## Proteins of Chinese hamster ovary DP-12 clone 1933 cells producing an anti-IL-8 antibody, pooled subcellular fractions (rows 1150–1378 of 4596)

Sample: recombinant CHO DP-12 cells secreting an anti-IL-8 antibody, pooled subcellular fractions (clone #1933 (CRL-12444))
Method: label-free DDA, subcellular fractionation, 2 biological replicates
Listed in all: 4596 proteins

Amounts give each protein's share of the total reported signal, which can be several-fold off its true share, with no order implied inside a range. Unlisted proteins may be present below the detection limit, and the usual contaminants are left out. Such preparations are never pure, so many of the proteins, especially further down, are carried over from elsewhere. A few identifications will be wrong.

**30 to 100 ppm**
Aminoacyl tRNA synthase complex-interacting multifunctional protein 2 (AIMP2)
DNA-(apurinic or apyrimidinic site) lyase (APE)
Ribosome biogenesis protein BOP1 (BOP1)
Cytochrome c oxidase subunit 2 (COX2)
Eukaryotic translation initiation factor 3 subunit F (EIF3F)
Chloride channel CLIC-like protein 1 (H671_1g1968)
Sialidase-1 (H671_1g2776)
Dihydropteridine reductase (H671_1g2906)
Alpha-mannosidase (H671_3g9977)
Procollagen C-endopeptidase enhancer 1 (H671_4g12064)
Vacuolar protein sorting-associated protein 29 (H671_4g12767)
NADH dehydrogenase [ubiquinone] 1 beta subcomplex subunit 4 (H671_4g12838)
Eukaryotic translation initiation factor 4H (H671_4g13040)
Eukaryotic initiation factor 4A-II (H671_4g13171)
Vacuolar protein sorting-associated protein 26B (H671_4g13432)
Acidic leucine-rich nuclear phosphoprotein 32 family member B (H671_5g15186)
Phosphomannomutase (H671_7g18769)
FUN14 domain-containing protein 2 (H671_xg19942)
Vesicle-associated membrane protein 7 (H671_xg20171)
Chromobox protein-like 5 (HP1)
Diphosphomevalonate decarboxylase (I79_000232)
Large neutral amino acids transporter small subunit 1 (I79_000243)
Multidrug resistance-associated protein 4 (I79_000397)
Gag polyprotein (I79_000465)
Renin receptor (I79_000575)
Transferrin receptor protein 1 (I79_000642)
Growth factor receptor-bound protein 2 (I79_000924)
28S ribosomal protein S7, mitochondrial (I79_000928)
Protein mago nashi-like (I79_001016)
Nuclear pore complex protein Nup153 (I79_001320)
ADP-ribosylation factor 4 (I79_001445)
Calcium-regulated heat stable protein 1 (I79_001773)
Phytanoyl-CoA dioxygenase, peroxisomal (I79_001804)
Actin filament-associated protein 1 (I79_002043)
Protein BRICK1 (I79_002350)
Charged multivesicular body protein 6 (I79_002367)
Translation initiation factor eIF-2B subunit delta (I79_002581)
Protein-glutamine gamma-glutamyltransferase 2 (I79_002635)
Profilin-1 (I79_002801)
Lysosomal acid phosphatase (I79_002882)
Kinesin-like protein (I79_002982)
RNA-binding protein 28 (I79_003120)
Signal recognition particle receptor subunit beta (I79_003224)
DnaJ-like subfamily C member 13 (I79_003235)
DnaJ-like subfamily C member 13 (I79_003236)
Condensin complex subunit 2 (I79_003490)
Proline synthetase co-transcribed bacterial-like protein (I79_003993)
Protein 4.1 (I79_004172)
Replication protein A 32 kDa subunit (I79_004200)
Tyrosine-protein phosphatase non-receptor type 11 (I79_004244)
S-phase kinase-associated protein 1 (I79_004338)
Cytoplasmic dynein 1 light intermediate chain 1 (I79_004464)
Interferon-inducible protein (I79_004483)
U4/U6 small nuclear ribonucleoprotein Prp3 (I79_004563)
Phosphatidylinositol-4-phosphate 5-kinase type-1 alpha (I79_004601)
Tubulin-specific chaperone A (I79_004625)
Inositol 1,4,5-trisphosphate receptor type 1 (I79_004653)
Eukaryotic translation initiation factor 5 (I79_004688)
Importin-9 (I79_004830)
Retrovirus-related Gag polyprotein (I79_004974)
Tensin-1 (I79_004995)
DDRGK domain-containing protein 1 (I79_005032)
CDGSH iron sulfur domain-containing protein 1 (I79_005223)
Ras-related protein Rab-21 (I79_005264)
NADH dehydrogenase [ubiquinone] 1 alpha subcomplex subunit 10, mitochondrial (I79_005285)
Talin-2 (I79_005377)
Histidine triad nucleotide-binding protein 1 (I79_005446)
U2 small nuclear ribonucleoprotein A (I79_005480)
Coiled-coil domain-containing protein 93 (I79_005516)
Ras-related protein Ral-B (I79_005532)
28S ribosomal protein S9, mitochondrial (I79_005621)
CDK5 regulatory subunit-associated protein 3 (I79_005682)
Proteasome subunit beta type (I79_005704)
Mitochondrial import inner membrane translocase subunit Tim8 A (I79_005750)
Ribonucleoprotein PTB-binding 1 (I79_005885)
Rho guanine nucleotide exchange factor 6 (I79_005967)
Guanine nucleotide-binding protein subunit alpha-13 (I79_006558)
U3 small nucleolar RNA-interacting protein 2 (I79_006597)
Transcription elongation factor B polypeptide 1 (I79_006997)
Acetyl-CoA carboxylase 1 (I79_006999)
Testin (I79_007059)
Serine/threonine-protein kinase 10 (I79_007123)
Heterogeneous nuclear ribonucleoprotein H3 (I79_007347)
Charged multivesicular body protein 4b (I79_007487)
Microtubule-associated proteins 1A/1B light chain 3A (I79_007497)
Copine-1 (I79_007520)
C-jun-amino-terminal kinase-interacting protein 4 (I79_007764)
Serine/threonine-protein kinase PCTAIRE-2 (I79_007816)
Secretory carrier-associated membrane protein (I79_007995)
Protein S100 (I79_008072)
26S proteasome non-ATPase regulatory subunit 12 (I79_008289)
Importin subunit alpha (I79_008297)
Vacuolar protein sorting-associated protein 4B (I79_008418)
Protein arginine N-methyltransferase 3 (I79_008810)
ADP-dependent glucokinase (I79_008979)
Septin-5 (I79_009027)
Tricarboxylate transport protein, mitochondrial (I79_009055)
Putative ATP-dependent RNA helicase DDX27 (I79_009070)
Tudor domain-containing protein 12 (I79_009173)
Calponin (I79_009211)
AP-3 complex subunit delta-1 (I79_009264)
Putative rRNA-processing protein EBP2 (I79_009318)
Scavenger mRNA-decapping enzyme DcpS (I79_009349)
KDEL motif-containing protein 2 (I79_009411)
Sorting nexin (I79_009486)
Mitogen-activated protein kinase 1 (I79_009500)
Kin of IRRE-like protein 1 (I79_009573)
Apolipoprotein A-I-binding protein (I79_009597)
Lysosomal protein NCU-G1 (I79_009608)
Proteasomal ubiquitin receptor ADRM1 (I79_009857)
Putative RNA-binding protein Luc7-like 2 (I79_009968)
Peptidyl-prolyl cis-trans isomerase (I79_010005)
Leucyl-tRNA synthetase, cytoplasmic (I79_010044)
Iron-sulfur cluster assembly enzyme ISCU, mitochondrial (I79_010366)
Mitochondrial import inner membrane translocase subunit TIM50 (I79_010784)
Cold shock domain-containing protein E1 (I79_010806)
14-3-3 protein eta (I79_011108)
Dephospho-CoA kinase domain-containing protein (I79_011610)
Glycylpeptide N-tetradecanoyltransferase (I79_011613)
DnaJ-like subfamily C member 7 (I79_011702)
V-type proton ATPase subunit a (I79_011715)
Alanyl-tRNA synthetase domain-containing protein 1 (I79_011741)
Drebrin-like protein (I79_011849)
Amyloid beta A4 protein (I79_011926)
Microtubule-actin cross-linking factor 1, isoform 4 (I79_012206)
Coiled-coil domain-containing protein 22 (I79_012249)
Acyl-coenzyme A thioesterase 2, mitochondrial (I79_012300)
Ectonucleoside triphosphate diphosphohydrolase 5 (I79_012318)
AP-1 complex subunit beta-1 (I79_012511)
HAUS augmin-like complex subunit 5 (I79_012803)
Vesicle-associated membrane protein 8 (I79_012876)
Peptidyl-glycine alpha-amidating monooxygenase B (I79_013032)
Estradiol 17-beta-dehydrogenase 8 (I79_013175)
Proteasome subunit beta type (I79_013406)
Apoptotic chromatin condensation inducer in the nucleus (I79_013410)
Polyadenylate-binding protein 2 (I79_013417)
Mitochondrial import inner membrane translocase subunit Tim16 (I79_013698)
Cordon-bleu protein-like 1 (I79_013789)
Mitochondrial ribonuclease P protein 1 (I79_013801)
Small glutamine-rich tetratricopeptide repeat-containing protein alpha (I79_013858)
B-cell receptor-associated protein 31 (I79_013972)
V-type proton ATPase subunit H (I79_013987)
Heterogeneous nuclear ribonucleoprotein L-like (I79_013997)
Leucine-rich repeat flightless-interacting protein 2 (I79_014126)
Malic enzyme (I79_014297)
Ribosome assembly factor mrt4 (I79_014425)
Proteasome activator complex subunit 1 (I79_014542)
SUMO-activating enzyme subunit 2 (I79_014638)
ATP-dependent Clp protease ATP-binding subunit clpX-like, mitochondrial (I79_014760)
Squamous cell carcinoma antigen recognized by T-cells 3 (I79_014984)
Protein FAM21 (I79_015021)
Insulin-like growth factor 2 mRNA-binding protein 3 (I79_015119)
Protocadherin Fat 1 (I79_015138)
Poly(U)-binding-splicing factor PUF60 (I79_015378)
Protein scribble-like (I79_015381)
Peptidylprolyl isomerase (I79_015524)
Coiled-coil domain-containing protein 115 (I79_015661)
NFU1 iron-sulfur cluster scaffold-like, mitochondrial (I79_015748)
Tetraspanin (I79_015909)
N-acetylglucosamine-1-phosphodiester alpha-N-acetylglucosaminidase (I79_015951)
Serine/threonine-protein phosphatase 2A 55 kDa regulatory subunit B (I79_015996)
Splicing factor U2AF 65 kDa subunit (I79_016120)
U6 snRNA-associated Sm-like protein LSm2 (I79_016449)
Serine/threonine-protein phosphatase (I79_016554)
RNA-binding protein NOB1 (I79_016688)
Nicotinamide phosphoribosyltransferase (I79_016952)
Liprin-beta-1 (I79_017000)
Propionyl-CoA carboxylase beta chain, mitochondrial (I79_017193)
[Protein ADP-ribosylarginine] hydrolase (I79_017258)
Nodal modulator 1 (I79_017353)
Dipeptidyl peptidase 3 (I79_017576)
Phosphoserine phosphatase (I79_017662)
U4/U6 small nuclear ribonucleoprotein Prp31 (I79_017847)
G-protein coupled receptor 56 (I79_018014)
Coproporphyrinogen-III oxidase, mitochondrial (I79_018121)
V-type proton ATPase subunit a (I79_018149)
AH receptor-interacting protein (I79_018162)
G-rich sequence factor 1 (I79_018295)
Protein canopy-like 4 (I79_018700)
UPF0539 protein C7orf59-like (I79_018703)
Mitotic checkpoint protein BUB3 (I79_018864)
Fermitin family-like 2 (I79_019099)
Tapasin (I79_019241)
DNA polymerase (I79_019313)
Heterogeneous nuclear ribonucleoprotein D-like (I79_019368)
Acyl-CoA dehydrogenase family member 9, mitochondrial (I79_019466)
Zinc finger protein ZPR1 (I79_019552)
Serine protease HTRA2, mitochondrial (I79_019598)
Dynactin subunit 1 (I79_019612)
Dynactin subunit 1 (I79_019613)
Liver carboxylesterase 4 (I79_019626)
Peptidylprolyl isomerase (I79_019744)
TRM112-like protein (I79_019749)
Cysteine and histidine-rich domain-containing protein 1 (I79_019852)
Sorting nexin-6 (I79_019890)
Wiskott-Aldrich syndrome protein family member 2 (I79_019962)
Spectrin alpha chain, brain (I79_020387)
Guanine nucleotide-binding protein G(Q) subunit alpha (I79_020584)
Ubiquitin-conjugating enzyme E2 K (I79_020977)
Emerin (I79_021028)
V-type proton ATPase subunit S1 (I79_021034)
Pre-mRNA-processing factor 6 (I79_021114)
Ataxin-10 (I79_021377)
Caseinolytic peptidase B protein-like (I79_021501)
Pre-mRNA-processing factor 40-like A (I79_021853)
OCIA domain-containing protein 2 (I79_022058)
OCIA domain-containing protein 1 (I79_022059)
Dynamin-1-like protein (I79_022295)
Carbonyl reductase (I79_022352)
Carbonyl reductase (I79_022353)
Thyroid receptor-interacting protein 11 (I79_022396)
Tyrosine-protein kinase (I79_022658)
Tubulin beta chain (I79_022721)
Protein FAM177A1 (I79_022794)
STE20-like serine/threonine-protein kinase (I79_022906)
BRCA2 and CDKN1A-interacting protein (I79_022957)
Sjoegren syndrome/scleroderma autoantigen 1 (I79_023011)
Endothelial differentiation-related factor 1 (I79_023202)
UDP-N-acetylhexosamine pyrophosphorylase-like protein 1 (I79_023952)
Nuclear fragile X mental retardation-interacting protein 2 (I79_023986)
Fatty acyl-CoA reductase (I79_023997)
26S proteasome non-ATPase regulatory subunit 13 (I79_024894)
Collagen alpha-1(III) chain (I79_024950)
26S proteasome non-ATPase regulatory subunit 13 (I79_025448)
H-2 class I histocompatibility antigen, L-D alpha chain (I79_025552)
60S ribosomal protein L18a (I79_026069)
Inosine-5-monophosphate dehydrogenase (IMPDH)
Platelet-activating factor acetylhydrolase IB subunit alpha (PAFAH1B1)
Succinate dehydrogenase assembly factor 2, mitochondrial (SDHAF2)